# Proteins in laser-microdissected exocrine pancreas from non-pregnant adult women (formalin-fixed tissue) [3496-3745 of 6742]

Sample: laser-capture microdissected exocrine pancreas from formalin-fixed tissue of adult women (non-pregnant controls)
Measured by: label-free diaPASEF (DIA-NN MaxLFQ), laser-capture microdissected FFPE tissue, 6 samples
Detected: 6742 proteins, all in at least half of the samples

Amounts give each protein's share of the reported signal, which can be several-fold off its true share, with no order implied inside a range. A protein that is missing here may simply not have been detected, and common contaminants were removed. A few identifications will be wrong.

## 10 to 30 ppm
Aladin (AAAS); Angiotensin-converting enzyme 2 (ACE2); Aminoacylase-1 (ACY1); Protein ELYS (AHCTF1); A-kinase anchor protein 7 isoforms alpha and beta (AKAP7); Fructose-bisphosphate aldolase C (ALDOC); N-acetylglucosamine-6-phosphate deacetylase (AMDHD2); tRNA endonuclease ANKZF1 (ANKZF1); Anoctamin-10 (ANO10); Methylthioribulose-1-phosphate dehydratase (APIP); AT-rich interactive domain-containing protein 1A (ARID1A); Serine-protein kinase ATM (ATM); Bcl-2-like protein 1 (BCL2L1); BET1-like protein (BET1L); Myc box-dependent-interacting protein 1 (BIN1); Bridging integrator 3 (BIN3); Ribosome biogenesis protein BMS1 homolog (BMS1); Ribosome biogenesis protein BOP1 (BOP1); Protein BRICK1 (BRK1); BSD domain-containing protein 1 (BSDC1); B box and SPRY domain-containing protein (BSPRY); Complement C1q subcomponent subunit C (C1QC); Splicing factor C9orf78 (C9orf78); Caspase-6 (CASP6); Chromobox protein homolog 1 (CBX1); CD151 antigen (CD151); Endosialin (CD248); Membrane cofactor protein (CD46); Complement component C1q receptor (CD93).
Cdc42 effector protein 4 (CDC42EP4); Cadherin-5 (CDH5); Centromere protein V (CENPV); Complement factor B (CFB); CGG triplet repeat-binding protein 1 (CGGBP1); Chromodomain-helicase-DNA-binding protein 2 (CHD2); Calcineurin B homologous protein 1 (CHP1); Cytosolic iron-sulfur assembly component 3 (CIAO3); Anamorsin (CIAPIN1); CLIP-associating protein 2 (CLASP2); Putative lipid scramblase CLPTM1 (CLPTM1); UMP-CMP kinase 2, mitochondrial (CMPK2); CCR4-NOT transcription complex subunit 9 (CNOT9); Alpha-catulin (CTNNAL1); Cathepsin S (CTSS); CWF19-like protein 1 (CWF19L1); Transmembrane ascorbate-dependent reductase CYB561 (CYB561); dCTP pyrophosphatase 1 (DCTPP1); DENN domain-containing protein 10 (DENND10); Dihydroorotate dehydrogenase (quinone), mitochondrial (DHODH); Dehydrogenase/reductase SDR family member 11 (DHRS11); Pre-mRNA-splicing factor ATP-dependent RNA helicase DHX16 (DHX16); DnaJ homolog subfamily B member 9 (DNAJB9); DnaJ homolog subfamily C member 5 (DNAJC5); Protein C-mannosyl-transferase DPY19L3 (DPY19L3); E3 ubiquitin-protein ligase DTX3L (DTX3L); EF-hand calcium-binding domain-containing protein 12 (EFCAB12); Egl nine homolog 1 (EGLN1); Band 4.1-like protein 5 (EPB41L5).
ELKS/Rab6-interacting/CAST family member 1 (ERC1); Epithelial splicing regulatory protein 2 (ESRP2); Membrane protein FAM174A (FAM174A); Glycosaminoglycan xylosylkinase (FAM20B); Phenylalanine--tRNA ligase, mitochondrial (FARS2); F-box/LRR-repeat protein 8 (FBXL8); F-box only protein 3 (FBXO3); F-box only protein 4 (FBXO4); F-BAR and double SH3 domains protein 1 (FCHSD1); FHF complex subunit HOOK interacting protein 2A (FHIP2A); Four and a half LIM domains protein 3 (FHL3); Acidic fibroblast growth factor intracellular-binding protein (FIBP); FAD-dependent oxidoreductase domain-containing protein 1 (FOXRED1); Plasma alpha-L-fucosidase (FUCA2); Frataxin, mitochondrial (FXN); Large ribosomal subunit protein mL64 (GADD45GIP1); N-acetylgalactosaminyltransferase 7 (GALNT7); Transcriptional repressor p66-beta (GATAD2B); GRIP and coiled-coil domain-containing protein 1 (GCC1); Glutathione hydrolase 7 (GGT7); PDZ domain-containing protein GIPC1 (GIPC1); Glycerol kinase (GK); Glycolipid transfer protein (GLTP); G-patch domain and KOW motifs-containing protein (GPKOW); Glutathione peroxidase 3 (GPX3); Glutamate-rich WD repeat-containing protein 1 (GRWD1); GSK3B-interacting protein (GSKIP); Glutathione S-transferase theta-2B (GSTT2B); HEAT repeat-containing protein 1 (HEATR1).
Protein HEXIM1 (HEXIM1); Protein HGH1 homolog (HGH1); Huntingtin-interacting protein 1 (HIP1); Protein Hook homolog 2 (HOOK2); Heat shock protein beta-8 (HSPB8); Serine protease HTRA2, mitochondrial (HTRA2); Interferon-induced protein with tetratricopeptide repeats 5 (IFIT5); Interferon-related developmental regulator 1 (IFRD1); U3 small nucleolar ribonucleoprotein protein IMP3 (IMP3); Inverted formin-2 (INF2); Integrator complex subunit 10 (INTS10); Integrator complex subunit 11 (INTS11); Integrator complex subunit 2 (INTS2); E3 ubiquitin-protein ligase Itchy homolog (ITCH); Junctional cadherin 5-associated protein (JCAD); Bifunctional peptidase and (3S)-lysyl hydroxylase JMJD7 (JMJD7); E3 ubiquitin-protein ligase KCMF1 (KCMF1); G protein-activated inward rectifier potassium channel 4 (KCNJ5); Lysine-specific histone demethylase 1A (KDM1A); Importin subunit alpha-5 (KPNA1); KRR1 small subunit processome component homolog (KRR1); E3 ubiquitin-protein ligase listerin (LTN1); Macoilin (MACO1); Microtubule-associated protein 1 light chain 3 beta 2 (MAP1LC3B2/MAP1LC3B); Methionine--tRNA ligase, mitochondrial (MARS2); Mapk-regulated corepressor-interacting protein 1 (MCRIP1); Mitofusin-1 (MFN1); [F-actin]-monooxygenase MICAL1 (MICAL1); MMS19 nucleotide excision repair protein homolog (MMS19).
Multiple myeloma tumor-associated protein 2 (MMTAG2); Mannose-P-dolichol utilization defect 1 protein (MPDU1); U3 small nucleolar ribonucleoprotein protein MPP10 (MPHOSPH10); Large ribosomal subunit protein bL27m (MRPL27); Small ribosomal subunit protein uS15m (MRPS15); Large ribosomal subunit protein mL66 (MRPS18A); Small ribosomal subunit protein mS33 (MRPS33); Small ribosomal subunit protein uS5m (MRPS5); Myotrophin (MTPN); Unconventional myosin-Va (MYO5A); Alpha-N-acetylglucosaminidase (NAGLU); Nectin-1 (NECTIN1); Serine/threonine-protein kinase Nek4 (NEK4); Nucleolar complex protein 4 homolog (NOC4L); Nucleolar protein 6 (NOL6); Nucleolar protein 16 (NOP16); Nuclear receptor-binding protein (NRBP1); 5'-nucleotidase domain-containing protein 3 (NT5DC3); FMR1-interacting protein NUFIP2 (NUFIP2); Nucleoporin Nup37 (NUP37); Nucleoporin Nup43 (NUP43); Opioid growth factor receptor (OGFR); UDP-N-acetylglucosamine--peptide N-acetylglucosaminyltransferase 110 kDa subunit (OGT); Olfactomedin-like protein 3 (OLFML3); Deubiquitinase OTUD6B (OTUD6B); Prolyl 4-hydroxylase subunit alpha-2 (P4HA2); Proteasomal ATPase-associated factor 1 (PAAF1); Poly(A) polymerase alpha (PAPOLA); POZ-, AT hook-, and zinc finger-containing protein 1 (PATZ1).
Protein-L-isoaspartate O-methyltransferase domain-containing protein 1 (PCMTD1); Myomegalin (PDE4DIP); [Pyruvate dehydrogenase (acetyl-transferring)] kinase isozyme 1, mitochondrial (PDK1); PDZ and LIM domain protein 4 (PDLIM4); Peroxisomal targeting signal 1 receptor (PEX5); Glycerol-3-phosphate phosphatase (PGP); PHD finger protein 6 (PHF6); Pleckstrin homology-like domain family B member 1 (PHLDB1); Serine/threonine-protein kinase N1 (PKN1); 1-phosphatidylinositol 4,5-bisphosphate phosphodiesterase beta-1 (PLCB1); Pleckstrin homology domain-containing family A member 6 (PLEKHA6); Pleckstrin homology domain-containing family F member 1 (PLEKHF1); Plasminogen receptor (KT) (PLGRKT); Perilipin-5 (PLIN5); Phospholipid phosphatase 3 (PLPP3); Pogo transposable element with KRAB domain (POGK); Protein O-glucosyltransferase 3 (POGLUT3); DNA-directed RNA polymerases I, II, and III subunit RPABC3 (POLR2H); DNA-directed RNA polymerases I, II, and III subunit RPABC4 (POLR2K); Protein phosphatase 1 regulatory subunit 21 (PPP1R21); Nuclear inhibitor of protein phosphatase 1 (PPP1R8); Neurabin-2 (PPP1R9B); Serine/threonine-protein phosphatase 2A 56 kDa regulatory subunit alpha isoform (PPP2R5A); Endothelial protein C receptor (PROCR); Proteasome subunit beta type-9 (PSMB9); Proteasome assembly chaperone 2 (PSMG2); Phosphatidylserine synthase 2 (PTDSS2); Inactive tyrosine-protein kinase 7 (PTK7); Periodic tryptophan protein 1 homolog (PWP1).
Pyrroline-5-carboxylate reductase 3 (PYCR3); Uncharacterized protein FLJ45252 (Q6ZSR9); Ras-related protein Rab-2B (RAB2B); Rab GTPase-binding effector protein 1 (RABEP1); Ral GTPase-activating protein subunit alpha-2 (RALGAPA2); Probable arginine--tRNA ligase, mitochondrial (RARS2); E3 ubiquitin-protein ligase RBBP6 (RBBP6); RNA-binding protein 15 (RBM15); Pre-mRNA-splicing factor RBM22 (RBM22); RNA-binding protein 42 (RBM42); Reticulocalbin-3 (RCN3); Ribosomal oxygenase 1 (RIOX1); RING finger protein 214 (RNF214); mRNA cap guanine-N(7) methyltransferase (RNMT); Ribosomal protein S6 kinase alpha-4 (RPS6KA4); RWD domain-containing protein 4 (RWDD4); Protein S100-A12 (S100A12); Protein adenylyltransferase SelO, mitochondrial (SELENOO); Selenoprotein S (SELENOS); E3 ubiquitin-protein ligase SHPRH (SHPRH); Solute carrier family 12 member 4 (SLC12A4); Equilibrative nucleobase transporter 1 (SLC43A3); Mothers against decapentaplegic homolog 4 (SMAD4); Mothers against decapentaplegic homolog 5 (SMAD5); SWI/SNF complex subunit SMARCC1 (SMARCC1); Small nuclear ribonucleoprotein F (SNRPF); Sorting nexin-17 (SNX17); SPRY domain-containing protein 7 (SPRYD7); Serine/arginine repetitive matrix protein 1 (SRRM1).
Translocon-associated protein subunit beta (SSR2); Suppressor of tumorigenicity 7 protein (ST7); Signal transducer and activator of transcription 2 (STAT2); Starch-binding domain-containing protein 1 (STBD1); Stimulator of interferon genes protein (STING1); Serine/threonine-protein kinase 25 (STK25); SURP and G-patch domain-containing protein 2 (SUGP2); ATP-dependent RNA helicase SUPV3L1, mitochondrial (SUPV3L1); Synapse-associated protein 1 (SYAP1); Symplekin (SYMPK); Synaptopodin-2 (SYNPO2); Synergin gamma (SYNRG); Transmembrane anterior posterior transformation protein 1 homolog (TAPT1); Deoxyribonuclease TATDN3 (TATDN3); TBC1 domain family member 1 (TBC1D1); Tubulin-specific chaperone E (TBCE); F-box-like/WD repeat-containing protein TBL1XR1 (TBL1XR1); Tudor domain-containing protein 3 (TDRD3); Testis-expressed protein 10 (TEX10); Testis-expressed protein 264 (TEX264); Dimethyladenosine transferase 2, mitochondrial (TFB2M); Mitochondrial import inner membrane translocase subunit Tim29 (TIMM29); Voltage-gated chloride channel TMC4 (TMC4); Transmembrane protein 245 (TMEM245); Transmembrane protein 59 (TMEM59); Transmembrane protein 87A (TMEM87A); Protein O-mannosyl-transferase TMTC3 (TMTC3); Torsin-2A (TOR2A); EKC/KEOPS complex subunit TPRKB (TPRKB).
TRIO and F-actin-binding protein (TRIOBP); Triple QxxK/R motif-containing protein (TRIQK); Dolichyl-diphosphooligosaccharide--protein glycosyltransferase subunit TUSC3 (TUSC3); Alpha-taxilin (TXLNA); Ubiquitin-conjugating enzyme E2 Q1 (UBE2Q1); Ubiquitin-related modifier 1 (URM1); Ubiquitin carboxyl-terminal hydrolase 24 (USP24); U3 small nucleolar RNA-associated protein 18 homolog (UTP18); Something about silencing protein 10 (UTP3); Vesicle transport through interaction with t-SNAREs homolog 1A (VTI1A); WASH complex subunit 4 (WASHC4); Integrator complex assembly factor WDR73 (WDR73); Pre-mRNA-splicing factor SYF1 (XAB2); Exportin-5 (XPO5); Xylulose kinase (XYLB); AN1-type zinc finger protein 1 (ZFAND1); Zinc finger protein 512 (ZNF512); Zinc finger protein ZPR1 (ZPR1).